Calponin (CNN3), Canis lupus [A0A5F4C965]

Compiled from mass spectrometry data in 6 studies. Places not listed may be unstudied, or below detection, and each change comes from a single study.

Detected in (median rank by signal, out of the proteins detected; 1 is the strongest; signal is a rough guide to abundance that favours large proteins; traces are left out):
  endothelial colony-forming cells	no. 350 of 7200 (1 study)
  MDCK cells (Canis lupus familiaris with Influenza A virus)	no. 920 of 1300 (1 study)
  mammary tumor	no. 1100 of 2000 (1 study)

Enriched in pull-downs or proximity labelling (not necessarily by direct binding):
  BirA*-Afadin fusions vs BirA* alone [streptavidin pull-downs of biotinylated proteins from MDCK T23 cells]: 3.8x (n=2)
  claudin 7 pull-down vs GFP alone [anti-GFP pull-downs from MDCK-C7 cells expressing tagged human claudins or GFP]: 2.3x (n=4)
  Pals1-APEX2-EGFP with H2O2 (0 min) vs no-peroxide control [streptavidin pull-downs of APEX2 proximity-labelled proteins from MDCK-II cells]: 19x (n=3)